Laminin subunit gamma-1 (LAMC1), Macaca mulatta

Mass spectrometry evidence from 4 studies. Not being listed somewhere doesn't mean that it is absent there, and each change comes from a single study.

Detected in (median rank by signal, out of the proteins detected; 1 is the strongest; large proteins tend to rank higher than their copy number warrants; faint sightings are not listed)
cerebrospinal fluid [rank 290 of 750 (1 study)]
seminal plasma [rank 1100 of 1600 (1 study)]

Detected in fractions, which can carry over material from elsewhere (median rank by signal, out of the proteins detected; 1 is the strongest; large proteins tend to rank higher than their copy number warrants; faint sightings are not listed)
amniotic fluid, depleted of abundant proteins [rank 79 of 1300 (1 study)]
prefrontal cortex, heat-stable fraction [rank 170 of 1200 (1 study)]

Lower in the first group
gestation day 110 vs day 85 — albumin-depleted amniotic fluid from pregnant rhesus macaques — 7.4-fold (n=7)
gestation day 135 vs day 85 — albumin-depleted amniotic fluid from pregnant rhesus macaques — 7.6-fold (n=7)